Psmb6 (Proteasome subunit beta type-6) in Rattus norvegicus

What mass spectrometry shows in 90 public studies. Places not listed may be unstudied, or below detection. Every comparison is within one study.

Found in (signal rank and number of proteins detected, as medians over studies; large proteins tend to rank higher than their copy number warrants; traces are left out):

- oligodendrocyte precursor cells	no. 370 of 3400 (1 study)
- C6 cells	no. 240 of 1300 (1 study)
- heart primordium	no. 610 of 7200 (1 study)
- primitive heart tube	no. 650 of 7100 (1 study)
- cultured neuronal cells	no. 680 of 6300 (1 study)
- spinal dorsal horn	no. 410 of 1700 (1 study)
- testis	no. 550 of 3000 (4 studies, 250 to 650)
- cardiac fibroblasts	no. 530 of 2800 (1 study)
- tibialis anterior muscle	no. 260 of 640 (1 study)
- right atrium	no. 790 of 5700 (1 study)
- blood	no. 400 of 1400 (1 study)
- INS-1E cells	no. 860 of 6300 (2 studies, 620 to 1100)
- nucleus accumbens	no. 860 of 5900 (2 studies, 750 to 980)
- heart	no. 750 of 4300 (8 studies, middle half 560 to 890)
- cerebellum molecular layer	no. 820 of 5100 (1 study)
- skeletal muscle	no. 590 of 2600 (2 studies, 530 to 650)
- NR8383 cells	no. 900 of 6000 (1 study)
- bone marrow mesenchymal stromal cells	no. 1000 of 7300 (1 study)
- astrocytes	no. 730 of 3700 (1 study)
- ovary	no. 600 of 2400 (1 study)
- cortical neurons	no. 830 of 4700 (1 study)
- left atrium	no. 920 of 5600 (1 study)
- retina	no. 320 of 690 (1 study)
- right ventricle	no. 710 of 3200 (2 studies, 600 to 820)
- PC12 cells	no. 770 of 3600 (3 studies, 430 to 1000)
- lung	no. 920 of 5100 (3 studies, 860 to 1200)
- cardiomyocytes	no. 770 of 3500 (4 studies, 450 to 1400)
- left ventricle	no. 980 of 5400 (1 study)
- spinal cord	no. 1000 of 5500 (4 studies, 420 to 2200)
- submandibular gland	no. 940 of 4700 (1 study)
- INS-1 cells	no. 1000 of 5000 (1 study)
- cerebrospinal fluid	no. 470 of 990 (1 study)
- cerebellar white matter	no. 1100 of 4900 (1 study)
- kidney	no. 970 of 4000 (6 studies, 620 to 1600)
- cochlea	no. 710 of 2000 (1 study)
- ependymal cells	no. 540 of 1100 (1 study)
- hippocampus	no. 1100 of 4800 (7 studies, 730 to 1500)
- medial prefrontal cortex	no. 1100 of 4500 (1 study)
- RCS cells	no. 990 of 3400 (1 study)
- heart left ventricle	no. 1000 of 3400 (3 studies, 740 to 1100)
- medial amygdala	no. 1200 of 4500 (1 study)
- prostate	no. 1100 of 3900 (1 study)
- brain	no. 1000 of 3200 (7 studies, 750 to 1400)
- lateral septum	no. 1200 of 3800 (1 study)
- atrial cardiomyocytes	no. 1200 of 4400 (1 study)
- trigeminal ganglion	no. 1300 of 4800 (1 study)
- primary hepatocytes	no. 950 of 2200 (1 study)
- visual cortex	no. 950 of 1900 (1 study)
- bronchoalveolar lavage fluid	no. 730 of 1100 (1 study)
- plantaris muscle	no. 740 of 1100 (1 study)
- cardiomyocyte-neuron co-culture	no. 1200 of 2500 (1 study)
- muscle	no. 880 of 1400 (1 study)
- liver	no. 1400 of 3300 (11 studies, middle half 870 to 1500)
- INS-1 832/13 cells	no. 1400 of 3200 (1 study)
- neocortex	no. 1500 of 3300 (1 study)
- spleen	no. 1400 of 2600 (1 study)
- heart ventricle	no. 1300 of 2100 (1 study)
- colon	no. 1200 of 1800 (1 study)
- thymus	no. 1900 of 3800 (1 study)
- frontal cortex	no. 2500 of 5800 (2 studies, 1100 to 4000)
- neurointermediate lobe of pituitary	no. 4000 of 7400 (2 studies, 3300 to 4700)

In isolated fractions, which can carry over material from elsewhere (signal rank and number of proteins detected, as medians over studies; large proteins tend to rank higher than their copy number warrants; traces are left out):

- liver, microsomes	no. 120 of 5400 (1 study)
- brain, synaptic vesicles	no. 130 of 3200 (1 study)
- neonatal ventricular myocytes, culture medium	no. 140 of 620 (1 study)
- INS-1E cells, cytoplasm	no. 750 of 6800 (1 study)
- cultured neuronal cells, culture medium	no. 530 of 2900 (1 study)

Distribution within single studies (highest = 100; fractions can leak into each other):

- testis 100, skeletal muscle 69, liver 62, kidney 52, down to spleen 18
- testis 100, kidney 53, skeletal muscle 48, lung 24
- fractions of INS-1E cells: cytoplasm 100, whole 42, membranes 10, nucleus 3

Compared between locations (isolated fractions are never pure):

- Rattus norvegicus INS-1E cells; cytoplasm vs total lysate: 1.6-fold higher (n=3)
- Rattus norvegicus INS-1E cells; membrane fraction vs total lysate: 4.9-fold lower (n=3)
- Rattus norvegicus INS-1E cells; nucleus vs total lysate: 14-fold lower (n=3)
- Rattus norvegicus; kidney vs lung: 2.2-fold higher (n=8, technical repeats)
- Rattus norvegicus; lung vs kidney: 2.4-fold lower (n=4)
- Rattus norvegicus; skeletal muscle vs liver, both fresh frozen: 1.8-fold higher (n=4)
- Rattus norvegicus; testis vs liver, both fresh frozen: 3.9-fold higher (n=4)
- Rattus norvegicus; testis vs kidney: 1.9-fold higher (n=4)
- Rattus norvegicus; testis vs liver: 1.7-fold higher (n=3)